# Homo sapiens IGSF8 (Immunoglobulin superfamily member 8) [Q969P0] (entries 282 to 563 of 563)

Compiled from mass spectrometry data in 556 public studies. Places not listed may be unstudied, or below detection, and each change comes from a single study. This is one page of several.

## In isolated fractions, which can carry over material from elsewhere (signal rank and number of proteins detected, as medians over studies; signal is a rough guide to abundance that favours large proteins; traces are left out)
  RPMI 8226 cells, cell surface [#110 of 2900 (2 studies, 75 to 150)]
  MT-2 cells, extracellular vesicles (Homo sapiens with human T-lymphotropic virus 1) [#50 of 570 (1 study)]
  LAPC-4 cells, extracellular vesicles [#160 of 5600 (1 study)]
  KOPN-8 cells, cell surface [#100 of 2100 (1 study)]
  TOM-1 cells, cell surface [#100 of 2300 (1 study)]
  MIHA cells, extracellular vesicles [#93 of 1800 (1 study)]
  LNCaP cells, extracellular vesicles [#140 of 3800 (1 study)]
  ARH-77 cells, cell surface [#120 of 2500 (1 study)]
  brain white matter, myelin [#160 of 4600 (1 study)]
  PC-3 cells, extracellular vesicles [#80 of 1000 (3 studies, 39 to 410)]
  RS4;11 cells, cell surface [#140 of 2600 (1 study)]
  middle frontal gyrus, membranes [#110 of 1700 (1 study)]
  white matter, extracellular vesicles [#160 of 3500 (1 study)]
  AGS cells, extracellular vesicles [#110 of 1400 (1 study)]
  hippocampus, RIPA buffer extract [#200 of 4200 (1 study)]
  prefrontal cortex, small extracellular vesicles [#64 of 440 (1 study)]
  PANC-1 cells, cell surface [#120 of 1400 (1 study)]
  SupT1 cells, virions (Homo sapiens with Human immunodeficiency virus 1) [#61 of 370 (1 study)]
  MCF7 cells, extracellular vesicles [#83 of 640 (2 studies, 20 to 150)]
  natural killer cells, extracellular vesicles [#89 of 700 (1 study)]
  colorectal cancer organoids, culture medium [#210 of 3700 (1 study)]
  T128 cells, cell surface [#190 of 2800 (1 study)]
  MM.1S cells, cell surface [#190 of 2900 (1 study)]
  SK-MEL-147 cells, extracellular vesicles [#82 of 500 (1 study)]
  SH-SY5Y cells, cell surface [#180 of 2300 (1 study)]
  AGS cells, extracellular vesicles (Homo sapiens with Helicobacter pylori) [#150 of 1600 (1 study)]
  spinal cord, synaptoneurosomes [#280 of 5500 (1 study)]
  HIPEC cells, extracellular vesicles [#180 of 2200 (1 study)]
  ARPE-19 cells, extracellular vesicles [#160 of 1700 (1 study)]
  CD138+ myeloma plasma cells, cell surface [#91 of 510 (1 study)]
  regulatory T cells, extracellular vesicles [#120 of 840 (1 study)]
  cerebral cortex, synaptoneurosomes [#300 of 5400 (1 study)]
  plasma cells, cell surface [#240 of 3500 (1 study)]
  Jurkat cells, extracellular vesicles [#230 of 3100 (2 studies, 170 to 290)]
  cerebral cortex, sarkosyl-insoluble fraction [#180 of 1800 (1 study)]
  MDA-MB-231 cells, extracellular vesicles [#150 of 1200 (6 studies, 23 to 330)]
  CD8+ T cells, extracellular vesicles [#100 of 580 (1 study)]
  brain, extracellular vesicles [#220 of 2400 (2 studies, 110 to 330)]
  CD4+ T cells, cell surface [#94 of 420 (1 study)]
  T-47D cells, extracellular vesicles [#120 of 690 (1 study)]
  cerebral cortex, synaptosomes [#140 of 840 (1 study)]
  SW480 cells, extracellular vesicles [#200 of 1600 (2 studies, 150 to 240)]
  B cells, cell surface (Homo sapiens with Human gammaherpesvirus 4) [#99 of 410 (1 study)]
  SUP-B15 cells, cell surface [#240 of 2300 (1 study)]
  HIPEC cells, extracellular vesicles (Homo sapiens with Human betaherpesvirus 5) [#250 of 2300 (1 study)]
  HEK293T cells, culture medium [#200 of 1600 (1 study)]
  myeloma plasma cells, cell surface [#240 of 2000 (1 study)]
  B cells, cell surface [#100 of 380 (1 study)]
  CD4+ T cells, extracellular vesicles [#170 of 1000 (1 study)]
  HFFF-TERT fibroblasts, cell surface [#230 of 1900 (2 studies, 200 to 270)]
  brain, extracellular matrix [#190 of 1200 (1 study)]
  BJAB cells, cell surface [#170 of 940 (1 study)]
  HCT116 cells, extracellular vesicles [#240 of 1800 (1 study)]
  HaCaT cells, cell surface [#200 of 1100 (1 study)]
  Expi293F cells, extracellular vesicles [#340 of 2900 (1 study)]
  MCF10A cells, extracellular vesicles [#250 of 1500 (2 studies, 18 to 480)]
  cerebrospinal fluid, depleted of abundant proteins [#180 of 750 (3 studies, 170 to 180)]
  frontal cortex, aggregate-depleted supernatant [#260 of 1500 (1 study)]
  Brodmann area 39 cortex, sarkosyl-insoluble fraction [#230 of 1200 (1 study)]
  HUVEC, extracellular vesicles (Homo sapiens with Zika virus) [#170 of 660 (1 study)]
  cerebrospinal fluid, bead-enriched fraction [#260 of 1500 (1 study)]
  EBV B lymphoblastoid cells, cell surface [#370 of 2700 (1 study)]
  prefrontal cortex, large extracellular vesicles [#230 of 1100 (1 study)]
  OVCAR-8 cells, cell surface [#260 of 1300 (1 study)]
  Jurkat cells, SMA-resistant membranes [#270 of 1500 (1 study)]
  MDA-MB-468 cells, culture medium [#350 of 2400 (1 study)]
  LoVo cells, extracellular vesicles [#330 of 2000 (1 study)]
  BV-173 cells, cell surface [#370 of 2500 (1 study)]
  BxPC-3 cells, extracellular vesicles [#450 of 3600 (2 studies, 39 to 860)]
  LS1034 cells, culture medium [#600 of 5700 (1 study)]
  frontal cortex, extracellular matrix [#250 of 900 (1 study)]
  cardiac progenitor cells, extracellular vesicles [#260 of 960 (2 studies, 250 to 260)]
  retina, RIPA buffer extract [#560 of 4600 (1 study)]
  cerebral cortex, microvessels [#650 of 6100 (1 study)]
  SW480 cells, culture medium [#600 of 5100 (1 study)]
  brain microvascular endothelial cells, extracellular vesicles [#340 of 1500 (1 study)]
  RL95-2 cells, extracellular vesicles [#320 of 1400 (1 study)]
  vascular smooth muscle cells, extracellular vesicles [#540 of 3900 (1 study)]
  cerebral organoids, extracellular vesicles [#310 of 1300 (1 study)]
  substantia nigra pars compacta, neuromelanin granules [#320 of 1200 (1 study)]
  A549 cells, early endosomes (Homo sapiens with Influenza A virus) [#800 of 7400 (1 study)]
  brain microvascular endothelial cells, extracellular vesicles (Homo sapiens with Escherichia coli) [#330 of 1200 (1 study)]
  trophectoderm stem cells, extracellular vesicles [#450 of 2300 (1 study)]
  DiFi cells, extracellular nanoparticles [#370 of 1300 (1 study)]
  MOLM-14 cells, extracellular vesicles [#550 of 2800 (1 study)]
  HBEC34-KT cells, culture medium [#770 of 5000 (1 study)]
  P493-6 cells, membranes [#580 of 2700 (1 study)]
  HT-29 cells, extracellular vesicles [#540 of 2300 (1 study)]
  PANC-1 cells, extracellular vesicles [#570 of 2500 (1 study)]
  hippocampus, lysis buffer extract [#750 of 4300 (1 study)]
  pancreatic stellate cells, cell surface [#510 of 1800 (1 study)]
  A549 cells, late endosomes (Homo sapiens with Influenza A virus) [#1100 of 7200 (1 study)]
  NBL-S cells, plasma membrane [#940 of 4800 (1 study)]
  glomerulus, cellular fraction [#660 of 2300 (1 study)]
  RKO cells, culture medium [#650 of 2200 (1 study)]
  N/TERT keratinocytes, cell surface [#760 of 2800 (1 study)]
  retina, lysis buffer extract [#970 of 4400 (1 study)]
  MIA PaCa-2 cells, culture medium [#770 of 2600 (1 study)]
  SK-N-AS cells, plasma membrane [#1100 of 4400 (1 study)]
  SH-SY5Y cells, plasma membrane [#1200 of 4600 (1 study)]
  neuroblastoma xenograft, plasma membrane [#1200 of 4400 (1 study)]
  metastatic melanoma tissue, extracellular vesicles [#1500 of 6000 (1 study)]
  HEK293 cells, mitochondria [#1800 of 7000 (2 studies, 1700 to 1900)]

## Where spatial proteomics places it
  plasma membrane [U2OS cells, liver, HEK293 cells, SGBS adipocytes, THP-1 cells]

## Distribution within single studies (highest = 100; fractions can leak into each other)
  skin cancer cell lines 100, central nervous system cancer cell lines 91, endometrium cancer cell lines 58, upper aerodigestive tract cancer cell lines 54, down to pleura cancer cell lines 27
  HCC70 cells 100, HCC1569 cells 83, BT-549 cells 74, SK-BR-3 cells 70, down to MCF7 cells 34
  HCC1599 cells 100, HCC2157 cells 77, BT-549 cells 71, SUM185PE cells 71, down to MDA-MB-231 cells 56
  induced pluripotent stem cells 100, RKO cells 81, HT-29 cells 35
  REH cells cell surface 100, TOM-1 cells cell surface 71, SEM cells cell surface 68, BEL-1 cells cell surface 49, down to BV-173 cells cell surface 11
  SH-4 cells 100, G-361 cells 94, SK-MEL-3 cells 74, SK-MEL-1 cells 68, down to RPMI-7951 cells 17
  MCF7 cells extracellular vesicles 100, MDA-MB-453 cells extracellular vesicles 47, ZR-75 cells extracellular vesicles 40, MDA-MB-231 cells extracellular vesicles 13
  TT cells 100, KYSE-270 cells 38, COR-L24 cells 34, SU.86.86 cells 13
  subplate 100, spinal cord 85, cerebellar white matter 77, dorsal subventricular zone 41, down to medial ganglionic eminence 24
  fractions of trophectoderm stem cells: extracellular vesicles 100
  Jurkat cells 100, SK-N-AS cells 57, HEK293T cells 24, CAL-33 cells 18
  adipocytes 100, white adipose tissue 69, stromal vascular fraction 29
  Jurkat cells 100, SK-MEL-2 cells 48, A431 cells 16, NCI-H2030 cells 14, down to BLM cells 5
  NCI-H1437 cells culture medium 100, NCI-H23 cells culture medium 41, NCI-H1975 cells culture medium 26
  GIN8 cells membranes 100, GIN31 cells membranes 64, GIN28 cells membranes 33, astrocytes membranes 22
  fractions of HEK293T cells: SEC61b-positive ER membrane vesicles 100, microsomes 88, whole 46
  fractions of MDA-MB-231 cells: small extracellular vesicles 100, large extracellular vesicles 19, blebbisomes 2, motile vesicles 2

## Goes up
  long-term zinc treatment vs untreated [human 22Rv1 prostate cancer cells]: 2.3× (n=3)
  22Rv1 prostate cancer cells vs benign RWPE-1 cells, both in MEM [human 22Rv1 prostate cancer cells vs human RWPE-1 benign prostate epithelial cells]: 1.6× (n=3)
  BRAF-inhibitor-resistant A375R vs parental A375, both DMSO-treated [BRAF-inhibitor-resistant human A375R melanoma cells selected with PLX4032 vs human A375 melanoma cells]: 1.6× (n=4)
  term vs second trimester gestation [extracellular vesicles isolated from human amniotic fluid]: 1.8× (n=6)
  EBV infection (4 days) vs uninfected [primary B cells isolated from human peripheral blood and cultured]: 1.3× (n=3)
  alpha variant SARS-CoV-2 (7 days) vs not infected [human Calu-3 lung adenocarcinoma cells]: 1.3× (n=3)
  day 70 vs day 0 of differentiation [human cerebral organoids derived from stem cells]: 1.7× (n=4)
  day 120 vs day 0 of differentiation [human cerebral organoids derived from stem cells]: 1.8× (n=4)
  1% O2 vs 20% O2 for 7 days [primary human coronary artery endothelial cells cultured for 7 days]: quantified only in 1% O2 (n=5)
  cortical organoids (IDMA medium) vs undifferentiated iPSCs [10-week cortical organoids differentiated from human induced pluripotent stem cells vs human induced pluripotent stem cells (UCLiOO017-A-1 line)]: 6.2× (n=3)
  cortical organoids (BrainPhys medium) vs undifferentiated iPSCs [10-week cortical organoids differentiated from human induced pluripotent stem cells vs human induced pluripotent stem cells (UCLiOO017-A-1 line)]: 5.2× (n=3)
  covalent PIN1 inhibitor CL74 vs DMSO [cultured human cells]: 1.4× (n=2)
  rosiglitazone vs solvent control [adipocytes differentiated in culture from stromal vascular fraction cells of human subcutaneous adipose tissue]: 2.1× (n=7)
  Barrett's esophagus vs normal esophagus [esophageal biopsies from humans]: 2.2× (n=5)
  HSV-1 infection 36 h vs 0 h [human gingival fibroblasts cultured in vitro]: 1.7× (n=3)
  HSV-1 infection 48 h vs 0 h [human gingival fibroblasts cultured in vitro]: 2× (n=3)
  HSV-1 infection 72 h vs 0 h [human gingival fibroblasts cultured in vitro]: 2× (n=3)
  5 µM FRB56 vs untreated [patient-derived GNS166 glioma stem cells cultured as adherent neural stem cell cultures]: 1.6× (n=4)
  YRDC knockdown vs control knockdown, both in high threonine medium [human GSC456 glioblastoma stem cells]: 1.5× (n=4)
  chloroquine vs untreated [human Hap1 cells]: 1.9× (n=2)
  gefitinib-resistant HCC827/GR vs parental HCC827 [human HCC827 lung adenocarcinoma cells]: quantified only in GR resistant (n=3)
  ATP5MG-tFT expression vs no fusion protein [human HEK293 Flp-In T-REx cells]: quantified only in ATP5MG-tFT (n=4)
  ATP5MG-tFT vs ILE-Deg-tFT expression [human HEK293 Flp-In T-REx cells]: quantified only in ATP5MG-tFT (n=4)
  simvastatin (25 µM, 48 h) vs vehicle control [human HepG2 cells]: 3.1× (n=3, technical repeats)
  HCMV infection (48 h) vs mock, in wild-type cells [human HFF-1 foreskin fibroblasts]: 2× (n=4)
  HCMV infection (72 h) vs mock, in wild-type cells [human HFF-1 foreskin fibroblasts]: 1.8× (n=4)
  HCMV infection (48 h) vs mock, in ZAP knockout cells [human HFF-1 foreskin fibroblasts]: 1.8× (n=4)
  HCMV infection (72 h) vs mock, in ZAP knockout cells [human HFF-1 foreskin fibroblasts]: 1.7× (n=4)
  MG132 (from 2 h after infection) vs no MG132, in vaccinia virus infection at 12 h [human HFFF-TERT fibroblasts]: 1.5× (n=3)
  10 mM FAC vs untreated [human Huh7 hepatoma cells]: 1.9× (n=4)
  10 mM FAC with copper vs untreated [human Huh7 hepatoma cells]: 1.9× (n=4)
  serum starvation (0.01% FBS, 1 day) vs complete medium [proliferative early-passage human IMR90 lung fibroblasts]: 1.6× (n=3)
  Ngn2-induced neurons (18 days) vs hiPSCs [human hiPSC-derived Ngn2-induced neurons vs human hiPSCs]: 1.9× (n=2)
  day 14 of neuronal differentiation vs undifferentiated iPSCs [human KOLF2.1J iPSCs differentiated into neurons in culture]: 1.5× (n=5)
  day 28 of neuronal differentiation vs undifferentiated iPSCs [human KOLF2.1J iPSCs differentiated into neurons in culture]: 1.6× (n=5)
  day 1 vs day 0 of doxycycline-induced NGN3 differentiation [human NGN3-inducible iPSC-derived neurons (NGN3m line) differentiated in culture]: 1.8× (n=3)
  day 5 vs day 0 of doxycycline-induced NGN3 differentiation [human NGN3-inducible iPSC-derived neurons (NGN3m line) differentiated in culture]: 3.8× (n=3)
  day 5 vs day 3 of doxycycline-induced NGN3 differentiation [human NGN3-inducible iPSC-derived neurons (NGN3m line) differentiated in culture]: 2.9× (n=3)
  day 7 of differentiation vs day 0 iPSCs [human Ff-I01 iPSCs differentiated into hepatocyte-like cells in 2D culture]: 1.5× (n=3)
  day 13 of differentiation vs day 0 iPSCs [human Ff-I01 iPSCs differentiated into hepatocyte-like cells in 2D culture]: 2× (n=3)
  day 17 of differentiation vs day 0 iPSCs [human Ff-I01 iPSCs differentiated into hepatocyte-like cells in 2D culture]: 3.7× (n=2)
  day 21 of differentiation vs day 0 iPSCs [human Ff-I01 iPSCs differentiated into hepatocyte-like cells in 2D culture]: 2.1× (n=3)
  activation for 18 h vs unstimulated [human Jurkat T cells]: 1.8× (n=3)
  pitavastatin (24 h) vs DMSO, in BRAF-inhibitor resistant cells [human K029A melanoma cells]: 1.4× (n=3)
  pitavastatin (24 h) vs DMSO, in LacZ-expressing cells [chronically BRAF-inhibitor adapted human K029A melanoma cells]: 1.4× (n=3)
  ATP6V1E1 knockdown vs non-targeting control [lysosomes isolated by Lyso-IP from human K562 CRISPRi cells (total lysosomal extract)]: 3.1× (n=3)
  hepatocellular carcinoma vs intrahepatic cholangiocarcinoma on normal liver [fresh-frozen tumour tissue from patients with liver or bile duct cancers]: 2.6× (n=6)
  LNCaP prostate cancer cells vs benign RWPE-1 cells, both in MEM [human LNCaP prostate cancer cells vs human RWPE-1 benign prostate epithelial cells]: 2.1× (n=3)
  CL1-5 cell line vs CL1-0 cell line [membrane proteins from human lung adenocarcinoma cell lines]: 1.5× (n=3)
  STARD7 shRNA knockdown vs control shRNA [human MCF7 breast cancer cells]: 2× (n=3)
  palbociclib (7 days) vs DMSO, in serum-containing medium [human MDA-MB-231 breast cancer cells]: 2.2× (n=2)
  palbociclib (7 days) vs DMSO, serum-free medium for the last 24 h [human MDA-MB-231 breast cancer cells]: 2× (n=3)
  5 uM brequinar (24 h) vs DMSO [human PaTu-8988T pancreatic cancer cells]: 1.7× (n=3)
  day 3 vs day 0 of neuronal induction, 2D culture [human ReNcell neural stem cells differentiated into neurons]: 2.6× (n=2)
  day 8 vs day 0 of neuronal induction, 2D culture [human ReNcell neural stem cells differentiated into neurons]: 3.7× (n=2)
  day 18 vs day 0 of neuronal induction, 2D culture [human ReNcell neural stem cells differentiated into neurons]: 2.2× (n=2)
  day 3 vs day 0 of neuronal induction, 3D culture [human ReNcell neural stem cells differentiated into neurons]: 2.6× (n=2); this study has 2 more such comparisons
  heterozygous USP7 knockout vs wild type, undifferentiated [human SH-SY5Y neuroblastoma cells]: 2× (n=3)
  FT671 vs DMSO, undifferentiated [human SH-SY5Y neuroblastoma cells]: 2.8× (n=3)
  retinoic acid in 10% FBS for 6 days vs undifferentiated [human SH-SY5Y neuroblastoma cells]: 2.6× (n=3)
  retinoic acid then retinoic acid plus TPA in 10% FBS for 6 days vs undifferentiated [human SH-SY5Y neuroblastoma cells]: 2.4× (n=3)
  EZH2 inhibitor vs DMSO [human SU-DHL-6 diffuse large B cell lymphoma cells]: 1.6× (n=4)
  DOT1L inhibitor plus EZH2 inhibitor vs DMSO [human SU-DHL-6 diffuse large B cell lymphoma cells]: 1.6× (n=4)
  day 60 vs day 40 [intact dorsal forebrain-enriched telencephalic organoids grown from human H9 embryonic stem cells]: 1.4× (n=3)
  day 90 vs day 60 [intact dorsal forebrain-enriched telencephalic organoids grown from human H9 embryonic stem cells]: 1.4× (n=3)
  2% DMSO vs N2B27 medium without DMSO [human naive pluripotent stem cells differentiated in 2D culture toward trophectoderm]: 1.7×
  temozolomide for 3 days vs untreated [human U251 glioblastoma cells under continuous temozolomide treatment]: 1.6× (n=5)
  recipients 4 weeks after transplantation vs donors before transplantation [urine of people in living kidney transplantation]: 2.2× (n=23)
  recipients 1 year after transplantation vs donors before transplantation [urine of people in living kidney transplantation]: 2.9× (n=4)

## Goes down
  CR-1-31-B (10 nM, 36 h) vs DMSO [BRAF-inhibitor-resistant human A375R melanoma cells selected with PLX4032]: 1.5× (n=4)
  LPS (24 h) vs untreated [differentiated polarized monolayers of human ARPE-19 cells]: 1.5× (n=3)
  prototypic OROV BeAn infection vs mock [brain organoids derived from human induced pluripotent stem cells]: 1.6× (n=3)
  novel reassortant OROV infection vs mock [brain organoids derived from human induced pluripotent stem cells]: 1.8× (n=3)
  development group (neonates and infants) vs children and adults [brain microvessels isolated from post-mortem human cortex]: 2× (n=10)
  subarachnoid hemorrhage vs control [cerebrospinal fluid from human patients]: 1.3× (n=4)
  doxycycline-induced EWSR1-ERG knockdown vs untreated [human CHLA-25 Ewing sarcoma cells with doxycycline-inducible EWSR1-ERG shRNA]: 2× (n=3)
  Toxoplasma gondii infection vs uninfected [cultured human cells]: quantified only in uninfected (n=6)
  embryoid bodies vs iPSCs [embryoid bodies differentiated from human hi12 iPSCs vs human hi12 induced pluripotent stem cells]: 2.5× (n=3)
  embryoid body differentiation vs undifferentiated stem cells [embryoid bodies differentiated from human H9 embryonic stem cells vs human H9 embryonic stem cells]: 1.6× (n=3)
  embryoid body differentiation vs undifferentiated stem cells [embryoid bodies differentiated from human HS980 embryonic stem cells vs human HS980 embryonic stem cells]: 1.6× (n=3)
  toxic epidermal necrolysis vs healthy skin [pan-cytokeratin-positive keratinocytes laser-microdissected from FFPE skin biopsies of people]: 1.9× (n=5)
  doxycycline-induced EWSR1-ERG knockdown vs untreated [human EW-3 Ewing sarcoma cells with doxycycline-inducible EWSR1-ERG shRNA]: 2.1× (n=3)
  hypoxia (1% O2, 1 week) vs normoxia (21% O2) [human HEK293 wild-type cells]: 1.8× (n=3)
  MG132 vs DMSO in cysteine-free medium [human HEK293T cells]: 1.6× (n=4)
  PNPLA3-I148M vs wild-type PNPLA3 [human Hep3B hepatoma cells with endogenous PNPLA3 (HiBiT-tagged)]: 1.3× (n=8)
  vaccinia virus infection (18 h) vs mock [human HFFF-TERT fibroblasts, cell-surface glycoprotein enrichment]: 2× (n=2)
  elesclomol with CuCl2 vs vehicle (DMSO) [human HT-1080 fibrosarcoma cells]: 1.4× (n=3)
  induced hepatocytes vs iPSCs, both control [induced hepatocytes differentiated from human iPSCs in culture vs human induced pluripotent stem cells]: 1.7× (n=5)
  FAM134C-GFP rescue vs double knockout without rescue [human H9 embryonic stem cell-derived induced neurons at day 12 of differentiation]: 1.4× (n=3)
  iPSC 201B7 vs parental dermal fibroblasts [human induced pluripotent stem cells 201B7 vs human dermal fibroblasts HDF1388 in culture]: 1.5× (n=3)
  JC polyomavirus infection (day 21) vs mock infection [small extracellular vesicles from the supernatant of human iPSC-derived astrocytes]: 1.9× (n=4)
  JC polyomavirus infection (day 28) vs mock infection [small extracellular vesicles from the supernatant of human iPSC-derived astrocytes]: 2.3× (n=4)
  TNFα and IL-1β stimulation (14 days) vs unstimulated [small extracellular vesicles from the supernatant of human iPSC-derived astrocytes]: 3× (n=5)
  day 60 vs day 5 of maturation, wild type [human iPSC-derived cardiomyocytes]: quantified only in WT day 5 (n=3)
  iPSC-derived endothelial cells (day 21) vs undifferentiated iPSCs [human iPSC-derived endothelial cells vs human induced pluripotent stem cells]: 4.9× (n=3)
  day 17 of differentiation vs day 0 [human induced pluripotent stem cells differentiated into keratinocytes in culture]: 1.8× (n=5)
  day 3 of neuronal differentiation vs undifferentiated iPSCs [human KOLF2.1J iPSCs differentiated into neurons in culture]: 2.3× (n=5)
  basal-out suspension culture vs Matrigel culture, both in differentiation medium for 6 days [human jejunal enteroids derived from adult stem cells]: 2.5× (n=4)
  apical-out suspension culture vs Matrigel culture, both in differentiation medium for 6 days [human jejunal enteroids derived from adult stem cells]: 5× (n=4)
  chronic BRAF-inhibitor resistant vs parental, both DMSO-treated [human K029A melanoma cells]: 3.1× (n=3)
  pitavastatin plus GGPP vs pitavastatin alone, in BRAF-inhibitor resistant cells [human K029A melanoma cells]: 1.3× (n=3)
  long-term estrogen-deprived (LTED) vs parental, both serum-starved and unstimulated [human MCF7 breast cancer cells]: 4.2× (n=3)
  long-term estrogen-deprived (LTED) cells in their own estrogen-free medium vs parental cells in normal medium [human MCF7 breast cancer cells]: 2.6× (n=3)
  tamoxifen-resistant (TAMR) cells with 4-hydroxytamoxifen vs parental cells in normal medium [human MCF7 breast cancer cells]: 2.5× (n=3)
  long-term estrogen deprivation vs parental regular medium [human MCF7 breast cancer cells]: 3.1× (n=3)
  palbociclib (7 days) vs DMSO [serum-free culture medium of human MDA-MB-231 breast cancer cells]: 1.5× (n=3)
  100 nM crenolanib vs DMSO control [extracellular vesicles secreted by human MOLM-14 acute myeloid leukemia cells]: 2× (n=3)
  10 nM crenolanib plus 50 nM HPI-1 vs DMSO control [extracellular vesicles secreted by human MOLM-14 acute myeloid leukemia cells]: 1.8× (n=3)
  M2a (M-CSF, then IL-4 and IL-13) vs M1 (GM-CSF, then LPS and IFN-γ) [primary human monocyte-derived macrophages differentiated in vitro from blood CD14+ monocytes]: quantified only in M1 (n=4)
  BCL2 inhibitor (72 h) vs DMSO [human high-grade serous ovarian cancer cells]: quantified only in DMSO (n=3)
  12 h after enzymatic dissociation vs undissociated monolayer [human induced pluripotent stem cell-derived retinal pigment epithelium monolayers]: 1.8× (n=3)
  48 h after enzymatic dissociation vs undissociated monolayer [human induced pluripotent stem cell-derived retinal pigment epithelium monolayers]: 1.3× (n=3)
  10 µM TBBPS vs DMSO (4 days) [in vitro differentiated human SGBS adipocytes]: 1.5× (n=4)
  rosiglitazone vs DMSO (8 days) [in vitro differentiated human SGBS adipocytes]: 2.1× (n=3)
  10 µM TBBPS vs DMSO (8 days) [in vitro differentiated human SGBS adipocytes]: 1.8× (n=4)
  10 µM TCBPS vs DMSO (8 days) [in vitro differentiated human SGBS adipocytes]: 1.6× (n=4)
  TBXT-inhibiting DARPin D4 vs control DARPin E3_5, both with IGFBP3 knockout [human UM-Chor1 chordoma cells expressing Cas9]: 1.6× (n=3)
  TA shRNA knockdown vs wild type (10 days) [human WaGa Merkel cell carcinoma cells]: 2.5× (n=3)
  MS chronic inactive lesion vs control white matter [laser-microdissected formalin-fixed post-mortem human brain tissue]: 9× (n=3)
  MS chronic inactive lesion vs MS periplaque white matter [laser-microdissected formalin-fixed post-mortem human brain tissue]: 6× (n=3)

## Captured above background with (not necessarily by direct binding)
  biotinylated glycoproteins vs non-biotinylated background, parental cells [cell surface of human 293T cells]: 960× (n=4)
  biotinylated glycoproteins vs non-biotinylated background, TECPR2 mutant cells [cell surface of human 293T cells]: 760× (n=4)
  alk-16 labelling vs DMSO, both hydroxylamine eluted [click chemistry streptavidin pull-downs (hydroxylamine eluted) from human HEK293T cells]: quantified only in alk-16 (n=3)
  PLD3-FLAG pull-down vs untagged PLD3 control [anti-FLAG pull-downs from human HEK293T cells co-expressing PLD3 and FICD]: quantified only in PLD3-FLAG bait (n=3)
  TLR7 probe vs IgG control [streptavidin pull-downs of cell-surface proximity-labelled human MEL562 melanoma cells]: 15× (n=3)
  biotin-labelled surface pull-down vs no-biotin control [surface-biotinylated proteins from human NCH82 glioblastoma cells]: quantified only in NCH82 biotin (n=3)
  surface-biotinylated capture vs control capture, hypoxia [streptavidin pull-downs from patient-derived glioblastoma culture U3017MG]: 7.4× (n=3)
  basolateral biotinylated pull-down vs non-biotinylated background [NeutrAvidin pull-downs from polarized human T84 cell monolayers on transwell inserts]: 6.9× (n=4)
  surface-biotinylated capture vs control capture, hypoxia [streptavidin pull-downs from human U87MG glioma cells]: quantified only in Surface hypoxia (n=3)
  endocytosed biotinylated capture vs control capture, hypoxia [streptavidin pull-downs from human U87MG glioma cells]: quantified only in Endocytosed hypoxia (n=3)

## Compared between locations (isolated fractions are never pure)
  primary adipocytes vs stromal vascular fraction [Homo sapiens]: 3.2× higher (n=7)
  density fraction 8 vs fraction 1 [extracellular vesicles isolated by density gradient from postmortem brain tissue of individuals with Alzheimer's disease]: 2.5× lower (n=5)
  immune-enriched vs tumor-enriched cellular neighborhood [archival FFPE triple-negative breast cancer tissue, laser-microdissected cellular neighborhoods]: 5.2× lower (n=4)
  P1 subpopulation vs unfractionated bulk sEVs [Homo sapiens cardiac progenitor cells extracellular vesicles]: 1.6× higher (n=4)
  P2 subpopulation vs unfractionated bulk sEVs [Homo sapiens cardiac progenitor cells extracellular vesicles]: 2.7× higher (n=4)
  P3 vs P2 subpopulation [small extracellular vesicles from human cardiac progenitor cell cultures, SEC-separated]: 4.2× lower (n=4)
  artery vs adjacent parenchyma, non-demented control [Homo sapiens]: 2.6× lower (n=4)
  isolated cerebral vessels vs bulk cortical tissue [cortical brain tissue of healthy adult humans]: 7.3× lower (n=4)
  extracellular vesicles vs input CSF [Homo sapiens cerebrospinal fluid]: 2.8× lower (n=2, technical repeats)
  exomeres vs extracellular vesicle pellet, 2D culture [conditioned medium of human DiFi colorectal cancer cells]: 7.5× lower (n=3)
  supermeres vs extracellular vesicle pellet, 2D culture [conditioned medium of human DiFi colorectal cancer cells]: 25× lower (n=3)
  exomeres vs extracellular vesicle pellet, 3D culture [conditioned medium of human DiFi colorectal cancer cells]: 5.1× lower (n=3)
  supermeres vs extracellular vesicle pellet, 3D culture [conditioned medium of human DiFi colorectal cancer cells]: quantified only in EV pellet 3D (n=3)
  non-vesicular fraction vs small EVs [conditioned medium of human DiFi colorectal cancer cells grown in a 3D hollow-fiber bioreactor]: quantified only in Small EVs (n=4)
  foreskin fibroblasts vs H9 embryonic stem cells [Homo sapiens]: 1.5× lower (n=3)
  foreskin fibroblasts vs HS980 embryonic stem cells [Homo sapiens]: 1.4× lower (n=3)
  microsomes vs cell lysate [human HEK293T cells expressing cleavable epitope-tagged SEC61b]: 1.7× higher (n=3)
  hepatic stellate cells vs hepatocytes [Homo sapiens]: 7.2× lower (n=3)
  HT-29 cells vs iPSCs [Homo sapiens]: 2.7× lower (n=3)
  30,000 g pellet vs 10,000 g pellet [extracellular vesicles from conditioned medium of human Jurkat cells]: 1.7× higher (n=3)
  100,000 g pellet vs 10,000 g pellet [extracellular vesicles from conditioned medium of human Jurkat cells]: 6.9× higher (n=3)
  MDA-MB-231 exosomes vs MCF7 exosomes [Homo sapiens extracellular vesicles]: 6.3× lower (n=4)
  MoVes vs small EVs [extracellular vesicles from human MDA-MB-231 breast cancer cells]: 56× lower (n=3)
  extracellular vesicle fraction vs soluble factor fraction [serum-free conditioned medium of human MRC5 lung fibroblasts]: 28× higher (n=5)
  nucleus vs cytosol [human neural stem cells]: 1.5× lower (n=4)
  RS4;11 B-ALL cells vs EBV B lymphoblastoid cells [Homo sapiens cell surface]: 2.4× higher (n=3)
  spinal cord vs cerebral cortex [formalin-fixed paraffin-embedded mid-gestation human fetal brain tissue (14-16 gestational weeks)]: 2.6× higher (n=6)
  small extracellular vesicles vs cell lysate [human SW480 colorectal cancer cells]: quantified only in SW480 sEV (n=3)
  large extracellular vesicles vs cell lysate [human SW480 colorectal cancer cells]: quantified only in SW480 lEV (n=3)
  extracellular vesicles vs whole cell lysate [Homo sapiens trophectoderm stem cells]: quantified only in EVs (n=6)
  whole adipose tissue vs stromal vascular fraction [Homo sapiens]: 2.3× higher (n=7)